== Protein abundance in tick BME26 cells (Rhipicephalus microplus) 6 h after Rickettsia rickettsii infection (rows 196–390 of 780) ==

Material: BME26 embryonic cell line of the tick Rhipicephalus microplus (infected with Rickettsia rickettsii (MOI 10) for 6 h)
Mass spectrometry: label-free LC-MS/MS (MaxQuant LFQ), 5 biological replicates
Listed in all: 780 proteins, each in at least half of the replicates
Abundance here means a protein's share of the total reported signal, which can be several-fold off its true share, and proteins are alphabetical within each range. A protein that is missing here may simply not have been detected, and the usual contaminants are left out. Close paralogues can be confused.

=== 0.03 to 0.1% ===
BmE26USP-1465ExtractedCDS[Rhipicephalusm Unknown product
BmE26USP-146ExtractedCDS[Rhipicephalusmi low-density lipoprotein receptor-related protein 1b - probable fragment
BmE26USP-1981ExtractedCDS[Rhipicephalusm 20S proteasome regulatory subunit alpha type PSMA5/PUP2
BmE26USP-2040ExtractedCDS[Rhipicephalusm alternative splicing factor srp20/9g8 rrm superfamily
BmE26USP-224ExtractedCDS[Rhipicephalusmi ribosomal protein
BmE26USP-2281ExtractedCDS[Rhipicephalusm Alcohol dehydrogenase class IV
BmE26USP-22918ExtractedCDS[Rhipicephalus Acetyl-CoA carboxylase
BmE26USP-22947ExtractedCDS[Rhipicephalus DDE superfamily endonuclease
BmE26USP-23022ExtractedCDS[Rhipicephalus glutathione s-transferase
BmE26USP-23041ExtractedCDS[Rhipicephalus hydrogen-transporting atp synthase g-subunit hydrogen-transporting atp synthase g-subunit
BmE26USP-23145ExtractedCDS[Rhipicephalus SCP-like extracellular protein domain - probable fragment
BmE26USP-23168ExtractedCDS[Rhipicephalus Acyl-CoA synthetase - probable fragment
BmE26USP-23317ExtractedCDS[Rhipicephalus cytochrome c oxidase polypeptide Vb
BmE26USP-23359ExtractedCDS[Rhipicephalus F0F1-type ATP synthase gamma subunit
BmE26USP-2410ExtractedCDS[Rhipicephalusm leucine-rich acidic nuclear protein
BmE26USP-24456ExtractedCDS[Rhipicephalus Unknown product
BmE26USP-245ExtractedCDS[Rhipicephalusmi secreted peptide precursor - signalP detected
BmE26USP-26226ExtractedCDS[Rhipicephalus Multidrug/pheromone exporter ABC superfamily - probable fragment
BmE26USP-2896ExtractedCDS[Rhipicephalusm Unknown product - Membrane anchor detected
BmE26USP-2934ExtractedCDS[Rhipicephalusm elongation factor 1 beta/delta chain
BmE26USP-311ExtractedCDS[Rhipicephalusmi Unknown product
BmE26USP-321ExtractedCDS[Rhipicephalusmi ribosomal protein S25
BmE26USP-3631ExtractedCDS[Rhipicephalusm dolichyl-diphosphooligosaccharide--protein glycosyltransferase subunit 2 partial - signalP detected
BmE26USP-3719ExtractedCDS[Rhipicephalusm Unknown product
BmE26USP-3736ExtractedCDS[Rhipicephalusm 20S proteasome regulatory subunit alpha type PSMA6/SCL1
BmE26USP-3905ExtractedCDS[Rhipicephalusm Fascin - invadopodium - actin filament bundle assembly - actin filament binding - cell motility - protein binding
BmE26USP-3910ExtractedCDS[Rhipicephalusm cytochrome c oxidase subunit VIb isoform 1
BmE26USP-3948ExtractedCDS[Rhipicephalusm cut up - centriole - establishment of mitotic spindle orientation - microtubule anchoring at centrosome - neurogenesis - autophagy - salivary gland
BmE26USP-4450ExtractedCDS[Rhipicephalusm G protein subunit Galphas small G protein superfamily - probable fragment
BmE26USP-4469ExtractedCDS[Rhipicephalusm FKBP-type peptidyl-prolyl cis-trans isomerase - probable fragment - signalP detected
BmE26USP-4534ExtractedCDS[Rhipicephalusm Unknown product
BmE26USP-4722ExtractedCDS[Rhipicephalusm tick transposon partial - probable fragment
BmE26USP-4748ExtractedCDS[Rhipicephalusm Cholesterol transport protein (Niemann-Pick C disease protein) - signalP detected
BmE26USP-48535ExtractedCDS[Rhipicephalus heat shock protein partial
BmE26USP-48595ExtractedCDS[Rhipicephalus Macrophage migration inhibitory factor
BmE26USP-4869ExtractedCDS[Rhipicephalusm Multidrug/pheromone exporter ABC superfamily - probable fragment
BmE26USP-48750ExtractedCDS[Rhipicephalus Peroxisomal 3-ketoacyl-CoA-thiolase P-44/SCP2
BmE26USP-487ExtractedCDS[Rhipicephalusmi Uridine phosphorylase
BmE26USP-48879ExtractedCDS[Rhipicephalus 60S Ribosomal protein L13
BmE26USP-4912ExtractedCDS[Rhipicephalusm actin regulatory protein
BmE26USP-5161ExtractedCDS[Rhipicephalusm F-actin capping protein alpha subunit
BmE26USP-5235ExtractedCDS[Rhipicephalusm Nucleoside diphosphate kinase
BmE26USP-5338ExtractedCDS[Rhipicephalusm dna-directed rna polymerase subunit e'
BmE26USP-5437ExtractedCDS[Rhipicephalusm Ca2+-binding actin-bundling protein (fimbrin/plastin) EF-Hand protein superfamily
BmE26USP-5458ExtractedCDS[Rhipicephalusm GTP-binding protein SEC4 small G protein superfamily
BmE26USP-5463ExtractedCDS[Rhipicephalusm secreted protein
BmE26USP-55720ExtractedCDS[Rhipicephalus Unknown product
BmE26USP-57035ExtractedCDS[Rhipicephalus Mitochondrial ATPase inhibitor
BmE26USP-57248ExtractedCDS[Rhipicephalus amby-am-1501 ubiquinol cytochrome c reductase subunit qcr7 amblyomma americanum
BmE26USP-57293ExtractedCDS[Rhipicephalus tick transposon
BmE26USP-57634ExtractedCDS[Rhipicephalus Unknown product
BmE26USP-57878ExtractedCDS[Rhipicephalus Peptidyl-prolyl cis-trans isomerase - signalP detected
BmE26USP-58773ExtractedCDS[Rhipicephalus Serpin - signalP detected
BmE26USP-60835ExtractedCDS[Rhipicephalus Reticulocalbin calumenin DNA supercoiling factor - signalP detected
BmE26USP-60872ExtractedCDS[Rhipicephalus Integrin beta subunit (N-terminal portion of extracellular region) - signalP detected
BmE26USP-60901ExtractedCDS[Rhipicephalus carboxypeptidase inhibitor precursor - signalP detected
BmE26USP-60904ExtractedCDS[Rhipicephalus mitochondrial ribosomal protein l12 strongylocentrotus purpuratus
BmE26USP-60949ExtractedCDS[Rhipicephalus AGAP009978-PA - response to cAMP - cuticle development - cytokine-mediated signaling pathway
BmE26USP-61007ExtractedCDS[Rhipicephalus cytochrome c oxidase subunit Va
BmE26USP-61239ExtractedCDS[Rhipicephalus transcriptional regulator dj-1
BmE26USP-61253ExtractedCDS[Rhipicephalus Degradation arginine-rich protein for mis-folding - signalP detected
BmE26USP-61373ExtractedCDS[Rhipicephalus er protein with keel retention signal - signalP detected
BmE26USP-61480ExtractedCDS[Rhipicephalus molecular chaperones grp170/sil1 hsp70 superfamily
BmE26USP-61576ExtractedCDS[Rhipicephalus THO complex subunit 4 - exon-exon junction complex - nucleolus - catalytic step 2 spliceosome - viral mRNA export from host cell nucleus - positive
BmE26USP-61985ExtractedCDS[Rhipicephalus N-Acetylglucosamine kinase
BmE26USP-62027ExtractedCDS[Rhipicephalus secreted glycine-rich protein - signalP detected
BmE26USP-62112ExtractedCDS[Rhipicephalus Aldehyde dehydrogenase - probable fragment
BmE26USP-62473ExtractedCDS[Rhipicephalus tick transposon partial
BmE26USP-62582ExtractedCDS[Rhipicephalus mitochondrial import inner membrane translocase subunit tim8
BmE26USP-62764ExtractedCDS[Rhipicephalus alpha-ketoacid-CoA transferase
BmE26USP-62782ExtractedCDS[Rhipicephalus tick transposon partial - probable fragment
BmE26USP-63040ExtractedCDS[Rhipicephalus Alanine aminotransferase - probable fragment
BmE26USP-63209ExtractedCDS[Rhipicephalus Sodium/potassium-transporting ATPase subunit beta - Membrane anchor detected
BmE26USP-63292ExtractedCDS[Rhipicephalus Plexins (functional semaphorin receptors) - probable fragment
BmE26USP-63408ExtractedCDS[Rhipicephalus Dihydrolipoamide acetyltransferase - probable fragment
BmE26USP-63422ExtractedCDS[Rhipicephalus carbonic anhydrase partial
BmE26USP-63523ExtractedCDS[Rhipicephalus chaperonin protein
BmE26USP-63528ExtractedCDS[Rhipicephalus Translation elongation factor EF-1 gamma - probable fragment
BmE26USP-64004ExtractedCDS[Rhipicephalus cathepsin f-like cysteine protease - signalP detected
BmE26USP-64010ExtractedCDS[Rhipicephalus 60S ribosomal protein L7A
BmE26USP-64189ExtractedCDS[Rhipicephalus Serine/threonine specific protein phosphatase involved in cell cycle control PP2A-related
BmE26USP-64230ExtractedCDS[Rhipicephalus mitochondrial acyl carrier protein 1 - mitochondrial electron transport
BmE26USP-64295ExtractedCDS[Rhipicephalus Ubiquinol cytochrome c reductase subunit RIP1 - probable fragment
BmE26USP-64305ExtractedCDS[Rhipicephalus 26S proteasome regulatory complex ATPase RPT6
BmE26USP-64365ExtractedCDS[Rhipicephalus Enoyl-CoA hydratase
BmE26USP-64453ExtractedCDS[Rhipicephalus aminopeptidase of the m17 family
BmE26USP-64464ExtractedCDS[Rhipicephalus Unknown product
BmE26USP-64538ExtractedCDS[Rhipicephalus splicing factor SPF30
BmE26USP-64761ExtractedCDS[Rhipicephalus Transcription factor NFAT subunit NF45
BmE26USP-64804ExtractedCDS[Rhipicephalus 60S ribosomal protein L13a
BmE26USP-64840ExtractedCDS[Rhipicephalus Transcription factor CtBP
BmE26USP-64873ExtractedCDS[Rhipicephalus urease accessory protein uref posttranslational modification
BmE26USP-65057ExtractedCDS[Rhipicephalus 60S ribosomal protein L7
BmE26USP-65081ExtractedCDS[Rhipicephalus Hypothetical protein partial
BmE26USP-65089ExtractedCDS[Rhipicephalus translocon-associated complex trap beta subunit - signalP detected
BmE26USP-65174ExtractedCDS[Rhipicephalus Pyridine nucleotide-disulphide oxidoreductase - signalP detected
BmE26USP-65824ExtractedCDS[Rhipicephalus 40s ribosomal protein s3
BmE26USP-65971ExtractedCDS[Rhipicephalus 60S ribosomal protein L14
BmE26USP-65989ExtractedCDS[Rhipicephalus 60S ribosomal protein L14/L17/L23
BmE26USP-66140ExtractedCDS[Rhipicephalus Myosin regulatory light chain EF-Hand protein superfamily
BmE26USP-66203ExtractedCDS[Rhipicephalus alpha-2-macroglobulin receptor-associated protein - signalP detected
BmE26USP-66282ExtractedCDS[Rhipicephalus manganese superoxide dismutase
BmE26USP-66572ExtractedCDS[Rhipicephalus hypothetical protein - 19 NetOglyc sites
BmE26USP-66680ExtractedCDS[Rhipicephalus Hypothetical protein
BmE26USP-66783ExtractedCDS[Rhipicephalus 40S ribosomal protein S8
BmE26USP-66787ExtractedCDS[Rhipicephalus microplusin-like antibacteral peptide - signalP detected
BmE26USP-66810ExtractedCDS[Rhipicephalus tetraspanin family integral membrane protein
BmE26USP-66884ExtractedCDS[Rhipicephalus Unknown product
BmE26USP-66964ExtractedCDS[Rhipicephalus Fibrillarin - probable fragment
BmE26USP-66999ExtractedCDS[Rhipicephalus 40S ribosomal protein S28
BmE26USP-67124ExtractedCDS[Rhipicephalus catalase
BmE26USP-67235ExtractedCDS[Rhipicephalus Mitochondrial F1F0-ATP synthase subunit b/ATP4
BmE26USP-67674ExtractedCDS[Rhipicephalus 40S ribosomal protein SA (P40)/Laminin receptor 1
BmE26USP-67684ExtractedCDS[Rhipicephalus ribosomal protein S20
BmE26USP-67784ExtractedCDS[Rhipicephalus RNA helicase - probable fragment
BmE26USP-67787ExtractedCDS[Rhipicephalus 40S ribosomal protein S3A
BmE26USP-67850ExtractedCDS[Rhipicephalus Y-box-binding protein 2-A - positive regulation of transcription - 15 NetOglyc sites
BmE26USP-68125ExtractedCDS[Rhipicephalus 40S ribosomal protein S14
BmE26USP-68501ExtractedCDS[Rhipicephalus ribosomal protein S4
BmE26USP-68515ExtractedCDS[Rhipicephalus Sorting nexin SNX11
BmE26USP-68609ExtractedCDS[Rhipicephalus Lysine-ketoglutarate reductase/saccharopine dehydrogenase - probable fragment
BmE26USP-68614ExtractedCDS[Rhipicephalus Alternative splicing factor ASF/SF2 (RRM superfamily) - 13 NetOglyc sites
BmE26USP-68631ExtractedCDS[Rhipicephalus DNA replication licensing factor MCM3 component - probable fragment
BmE26USP-68696ExtractedCDS[Rhipicephalus ribosomal protein L6 - probable fragment
BmE26USP-68746ExtractedCDS[Rhipicephalus hsp90 co-chaperone p23
BmE26USP-69054ExtractedCDS[Rhipicephalus Fumarase
BmE26USP-69264ExtractedCDS[Rhipicephalus TNF receptor-associated factor Ixodes scapularis
BmE26USP-69712ExtractedCDS[Rhipicephalus hu li tai shao - axon guidance - photoreceptor cell axon guidance - adult somatic muscle development - sarcomere organization - lipid particle -
BmE26USP-69746ExtractedCDS[Rhipicephalus Unknown product
BmE26USP-69964ExtractedCDS[Rhipicephalus Unknown product
BmE26USP-70256ExtractedCDS[Rhipicephalus 60S ribosomal protein L8-like
BmE26USP-705ExtractedCDS[Rhipicephalusmi ATP synthase F chain
BmE26USP-70627ExtractedCDS[Rhipicephalus atlastin GTPase 1 - negative regulation of BMP signaling pathway - determination of dorsal identity - late endosome - GTP binding - GTPase
BmE26USP-70965ExtractedCDS[Rhipicephalus Protein kinase C substrate 80 KD protein heavy chain - signalP detected
BmE26USP-70977ExtractedCDS[Rhipicephalus actin cytoskeleton-regulatory complex protein pan1 - 24 NetOglyc sites
BmE26USP-71474ExtractedCDS[Rhipicephalus Inducible metalloproteinase Ixodes scapularis - signalP detected
BmE26USP-71589ExtractedCDS[Rhipicephalus Polyadenylate-binding protein (RRM superfamily)
BmE26USP-71689ExtractedCDS[Rhipicephalus Matricellular protein Osteonectin/SPARC/BM-40
BmE26USP-71716ExtractedCDS[Rhipicephalus 60s ribosomal protein L10
BmE26USP-71903ExtractedCDS[Rhipicephalus translation initiation factor if-2 - probable fragment
BmE26USP-72031ExtractedCDS[Rhipicephalus Isovaleryl-CoA dehydrogenase
BmE26USP-72800ExtractedCDS[Rhipicephalus Heterogeneous nuclear ribonucleoprotein L (contains RRM repeats) - probable fragment
BmE26USP-72883ExtractedCDS[Rhipicephalus 60s ribosomal protein L15
BmE26USP-72992ExtractedCDS[Rhipicephalus alternative splicing factor
BmE26USP-73433ExtractedCDS[Rhipicephalus Neurotransmitter release regulator UNC-13
BmE26USP-73550ExtractedCDS[Rhipicephalus cuticular protein
BmE26USP-73575ExtractedCDS[Rhipicephalus Thioredoxin-like protein
BmE26USP-73785ExtractedCDS[Rhipicephalus Transcription factor containing NAC and TS-N
BmE26USP-74439ExtractedCDS[Rhipicephalus AT3G06480 - protein import into peroxisome matrix - fatty acid beta-oxidation - vacuole - ATP-dependent helicase - nucleus - ATP binding - probable fragment
BmE26USP-74477ExtractedCDS[Rhipicephalus cytochrome b5
BmE26USP-74599ExtractedCDS[Rhipicephalus 40s ribosomal protein s10
BmE26USP-74843ExtractedCDS[Rhipicephalus chaperonin complex component tcp-1 beta subunit cct2
BmE26USP-75064ExtractedCDS[Rhipicephalus Unknown product
BmE26USP-75630ExtractedCDS[Rhipicephalus Uncharacterized membrane protein
BmE26USP-75662ExtractedCDS[Rhipicephalus rna-binding protein fus
BmE26USP-75669ExtractedCDS[Rhipicephalus ubiquitin activating enzyme uba1
BmE26USP-75712ExtractedCDS[Rhipicephalus Unknown product
BmE26USP-75848ExtractedCDS[Rhipicephalus low-density lipoprotein receptor domain class a - signalP detected
BmE26USP-76173ExtractedCDS[Rhipicephalus Fibroblast/platelet-derived growth factor receptor - probable fragment
BmE26USP-76268ExtractedCDS[Rhipicephalus ATP-citrate lyase - probable fragment
BmE26USP-76537ExtractedCDS[Rhipicephalus Asparaginase
BmE26USP-76562ExtractedCDS[Rhipicephalus Adenylate cyclase-associated protein (CAP/Srv2p)
BmE26USP-76663ExtractedCDS[Rhipicephalus 40S ribosomal protein S19
BmE26USP-76719ExtractedCDS[Rhipicephalus Nucleosome remodeling factor subunit CAF1/NURF55/MSI1
BmE26USP-76909ExtractedCDS[Rhipicephalus c-3 sterol dehydrogenase/3-beta-hydroxysteroid dehydrogenase
BmE26USP-76952ExtractedCDS[Rhipicephalus Hemolectin - hemolymph coagulation - chitin binding - cell adhesion - chitin metabolic process - wound healing - melanization defense response
BmE26USP-77211ExtractedCDS[Rhipicephalus Nucleosome assembly protein NAP-1
BmE26USP-77344ExtractedCDS[Rhipicephalus 60S ribosomal protein L9
BmE26USP-77362ExtractedCDS[Rhipicephalus Unknown product
BmE26USP-77816ExtractedCDS[Rhipicephalus Isovaleryl-CoA dehydrogenase
BmE26USP-77970ExtractedCDS[Rhipicephalus Actin-related protein - Arp4p/Act3p
BmE26USP-77987ExtractedCDS[Rhipicephalus ribosomal protein L30
BmE26USP-78031ExtractedCDS[Rhipicephalus Ca2+-binding actin-bundling protein (spectrin) alpha chain (EF-Hand protein superfamily) - probable fragment
BmE26USP-78316ExtractedCDS[Rhipicephalus heterochromatin-associated protein HP1
BmE26USP-78333ExtractedCDS[Rhipicephalus Branched chain alpha-keto acid dehydrogenase E1 beta subunit
BmE26USP-78337ExtractedCDS[Rhipicephalus Predicted 2-oxoglutarate dehydrogenase E1 subunit
BmE26USP-78355ExtractedCDS[Rhipicephalus Host cell transcription factor HCFC1 - 23 NetOglyc sites
BmE26USP-78551ExtractedCDS[Rhipicephalus 60s ribosomal protein L18
BmE26USP-78600ExtractedCDS[Rhipicephalus 40S ribosomal protein S7
BmE26USP-7897ExtractedCDS[Rhipicephalusm 6-phosphogluconate dehydrogenase
BmE26USP-7932ExtractedCDS[Rhipicephalusm Isocitrate dehydrogenase gamma subunit
BmE26USP-SigP-3440SigPeptidesequence[Rhi Cytochrome c1
BmE26USP-SigP-4310SigPeptidesequence[Rhi 70 kda heat shock protein partial - signalP detected
BmE26USP-SigP-72186SigPeptidesequence[Rh secreted peptide precursor partial - signalP detected
BmE26USP-SigP-7998SigPeptidesequence[Rhi

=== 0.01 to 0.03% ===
BmE26USP-3792ExtractedCDS[Rhipicephalusm Unknown product
BmE26USP-4038ExtractedCDS[Rhipicephalusm microtubule-associated protein jupiter - probable fragment - 23 NetOglyc sites
BmE26USP-64616ExtractedCDS[Rhipicephalus Transaldolase
BmE26USP-65227ExtractedCDS[Rhipicephalus Hypothetical protein partial
BmE26USP-73657ExtractedCDS[Rhipicephalus Non voltage-gated ion channels (DEG/ENaC family)
BmE26USP-74103ExtractedCDS[Rhipicephalus Unknown product
BmE26USP-74736ExtractedCDS[Rhipicephalus Glucose-6-phosphate 1-dehydrogenase
BmE26USP-76274ExtractedCDS[Rhipicephalus chaperonin chaperonin
BmE26USP-78016ExtractedCDS[Rhipicephalus Major epididymal secretory protein HE1 - signalP detected
BmE26USP-SigP-3602SigPeptidesequence[Rhi pancreatic lipase-like enzyme partial - signalP detected